## sbnA, N-(2-amino-2-carboxyethyl)-L-glutamate synthase, Staphylococcus aureus

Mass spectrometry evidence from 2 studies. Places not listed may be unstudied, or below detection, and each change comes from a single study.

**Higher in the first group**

* Staphylococcus aureus USA300 JE2 strains grown in Mueller-Hinton broth; monensin-resistant mutant 2 vs susceptible parent strain: 5.2-fold (n=2)
* Staphylococcus aureus USA300 JE2 strains grown in Mueller-Hinton broth; monensin-resistant mutant 4 vs susceptible parent strain: 9.6-fold (n=2)

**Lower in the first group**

* Staphylococcus aureus NCTC 8325 cultures in exponential growth phase; 0.39 µM I16 vs DMSO, exponential phase: 1.5-fold (n=3)